# Threohydrobupropion

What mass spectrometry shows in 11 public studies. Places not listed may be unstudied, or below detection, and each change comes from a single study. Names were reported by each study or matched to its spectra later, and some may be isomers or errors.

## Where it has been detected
blood serum (Homo sapiens) | 2 studies
blood plasma (Homo sapiens) | 2 studies
sputum (Homo sapiens) | 1 study
coastal seawater (microbial community) | 1 study
sewage sludge (microbial community) | 1 study
built environment surfaces (microbial community with Homo sapiens) | 1 study
built environment surfaces (microbial community) | 1 study

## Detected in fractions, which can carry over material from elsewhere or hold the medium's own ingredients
stromatolite barrage pool water, dissolved organic matter (microbial community) | 1 study
coastal seawater, dissolved organic matter (microbial community) | 1 study